**Triticum aestivum 40S ribosomal protein S11 N-terminal domain-containing protein (LOC123046457)**

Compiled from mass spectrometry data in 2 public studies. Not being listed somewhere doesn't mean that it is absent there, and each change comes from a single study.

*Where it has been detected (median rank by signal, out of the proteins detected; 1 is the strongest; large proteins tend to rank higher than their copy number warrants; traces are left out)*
  leaf | rank 73 of 4100 (1 study)
  root | rank 310 of 6100 (1 study)

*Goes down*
  leaves of hydroponically grown wheat seedlings (cultivar Leningradskaya 6); drought (20% PEG-6000, 8 days) vs control: 2-fold (n=3)